**SL 17:0;O/17:0**

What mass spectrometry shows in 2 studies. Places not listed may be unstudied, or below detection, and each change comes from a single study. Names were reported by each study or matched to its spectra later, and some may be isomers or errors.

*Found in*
• intestinal lumen (Homo sapiens)	1 study
• stool (Homo sapiens)	1 study
• liver (Mus musculus)	1 study